RCC1 (Regulator of chromosome condensation 1) in Sus scrofa

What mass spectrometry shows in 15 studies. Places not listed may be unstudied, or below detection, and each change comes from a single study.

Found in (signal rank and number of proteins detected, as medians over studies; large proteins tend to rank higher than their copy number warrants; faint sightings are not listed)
* pancreatic ductal organoids: no. 1200 of 8300 (1 study)
* peripheral blood mononuclear cells: no. 790 of 2800 (1 study)
* lung: no. 1200 of 6100 (1 study)
* longissimus dorsi muscle: no. 1500 of 5100 (1 study)
* IPEC-J2 cells (Sus scrofa with Salmonella enterica): no. 1000 of 2100 (1 study)
* liver: no. 1700 of 5600 (1 study)
* IPEC-J2 cells: no. 1100 of 2000 (1 study)
* lung: no. 1600 of 4600 (1 study)
* stomach fundus: no. 1300 of 2400 (1 study)
* jejunum: no. 1600 of 3500 (1 study)
* cecum: no. 1600 of 3500 (1 study)
* duodenum: no. 1600 of 3500 (1 study)
* ileum: no. 1600 of 3300 (1 study)
* pancreas: no. 2400 of 6500 (2 studies, 1600 to 3200)
* lung lower lobe: no. 1700 of 3200 (1 study)
* granulosa cells: no. 2000 of 4300 (1 study)
* distal colon: no. 1900 of 3200 (1 study)
* stomach pylorus: no. 1900 of 3000 (1 study)
* anterior pituitary cells: no. 2700 of 6400 (1 study)
* lung upper lobe: no. 1900 of 2900 (1 study)
* left ventricle: no. 2500 of 5000 (1 study)
* right ventricle: no. 2600 of 5000 (1 study)
* endometrium: no. 2700 of 5100 (1 study)
* right atrium: no. 2700 of 5200 (1 study)
* left atrium: no. 2800 of 5200 (1 study)
* proximal colon: no. 2300 of 3500 (1 study)